Arabidopsis thaliana GC5, Golgin candidate 5 [Q0WVL7]

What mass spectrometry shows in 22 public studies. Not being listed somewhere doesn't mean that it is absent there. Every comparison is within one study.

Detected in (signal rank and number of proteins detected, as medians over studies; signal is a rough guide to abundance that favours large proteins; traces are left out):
shoot; rank 880 of 4100 (2 studies, 620 to 1100)
leaf epidermis (Arabidopsis thaliana with Fusarium graminearum); rank 940 of 3600 (1 study)
leaf epidermis; rank 1100 of 3700 (1 study)
cell suspension culture; rank 1300 of 4800 (1 study)
seedling; rank 2000 of 5800 (7 studies, 1400 to 3500)
whole plant; rank 2000 of 4900 (3 studies, 1500 to 2700)
leaf; rank 2100 of 3800 (2 studies, 1600 to 2500)
root; rank 4400 of 6600 (3 studies, 3000 to 4500)
seed; rank 5100 of 7800 (1 study)

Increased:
imbibed (48 h) vs after-ripened seeds, monosomal fraction [seeds of Arabidopsis thaliana accession Cvi-0]: 3.5x (n=3)

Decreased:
150 mM NaCl for 2 days vs untreated, in Col-0 [seedlings of Arabidopsis thaliana Col-0]: 2.4x (n=3)
carbon starvation vs control with carbon [Arabidopsis thaliana Col-0 plants]: 2.1x (n=4)
carbon starvation vs control with carbon, in atg5 knockout [Arabidopsis thaliana plants]: 1.9x (n=4)
carbon starvation vs control with carbon, in atg7 knockout [Arabidopsis thaliana plants]: 2x (n=4)
carbon starvation vs control with carbon, in atg8 nine-gene mutant [Arabidopsis thaliana plants]: 2.1x (n=4)

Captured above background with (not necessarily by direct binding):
MTF BirA mitochondrial pull-down vs wild-type control pull-down [streptavidin pull-downs of mitochondria from Arabidopsis thaliana root cell cultures]: 2.6x (n=3)